Os03g0175600 Os03g0175600 protein, Oryza sativa

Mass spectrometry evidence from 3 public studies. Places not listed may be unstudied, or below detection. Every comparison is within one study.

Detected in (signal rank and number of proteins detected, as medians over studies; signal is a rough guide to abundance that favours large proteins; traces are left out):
leaf; no. 1200 of 7800 (3 studies, 860 to 2600)
seed; no. 2200 of 6000 (1 study)

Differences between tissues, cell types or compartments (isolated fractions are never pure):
Oryza sativa; seed vs leaf: 3.1× lower (n=3)